== RLP26 – Receptor like protein 26 in Arabidopsis thaliana ==

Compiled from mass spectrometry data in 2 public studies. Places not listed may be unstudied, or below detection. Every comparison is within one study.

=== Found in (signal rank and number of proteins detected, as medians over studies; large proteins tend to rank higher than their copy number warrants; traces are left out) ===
leaf epidermis (Arabidopsis thaliana with Fusarium graminearum); no. 1900 of 3600 (1 study)
leaf epidermis; no. 2100 of 3700 (1 study)
whole plant; no. 4800 of 10000 (1 study)